Golgi apparatus protein 1 homolog (F14E5.2) in Caenorhabditis elegans

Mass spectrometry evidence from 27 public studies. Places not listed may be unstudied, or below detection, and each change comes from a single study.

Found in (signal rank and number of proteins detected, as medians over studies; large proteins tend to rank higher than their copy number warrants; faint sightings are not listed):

- young adult  no. 840 of 5200 (2 studies, 640 to 1000)
- larva  no. 750 of 3300 (1 study)
- dauer larva  no. 980 of 3100 (1 study)
- embryo  no. 780 of 1900 (1 study)
- whole body  no. 1400 of 5100 (7 studies, 470 to 2500)
- L4 larva  no. 1300 of 3800 (2 studies, 990 to 1600)
- adult worm  no. 1000 of 2100 (1 study)
- whole animal  no. 1800 of 5000 (3 studies, 750 to 1900)
- whole organism  no. 1700 of 4100 (6 studies, 860 to 3600)
- intestine  no. 1300 of 1800 (1 study)
- gravid adult  no. 1900 of 3400 (1 study)

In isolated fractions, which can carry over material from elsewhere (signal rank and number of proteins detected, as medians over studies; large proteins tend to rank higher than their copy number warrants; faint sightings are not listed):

- whole animal, polysomes  no. 550 of 2900 (1 study)
- L4 larva, mitochondria  no. 820 of 5900 (1 study)
- whole-animal lysate, soluble fraction  no. 1100 of 4000 (1 study)

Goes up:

- added Sip1 vs no added chaperone [insoluble fraction of lysate from non-synchronized hsp-17 deletion Caenorhabditis elegans heated at 37 °C]: 2.2-fold (n=4)

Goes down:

- added Sip1 vs no added chaperone [soluble fraction of lysate from non-synchronized hsp-17 deletion Caenorhabditis elegans heated at 37 °C]: 1.6-fold (n=4)
- day 5 vs day 1 of adulthood, wild type [whole adult C. elegans worms]: 1.6-fold (n=4)

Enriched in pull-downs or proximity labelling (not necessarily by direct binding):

- SUTU-7::TurboID pull-down vs rab-3 promoter TurboID control pull-down [streptavidin pull-downs from whole-worm lysates of Caenorhabditis elegans]: 20-fold (n=3)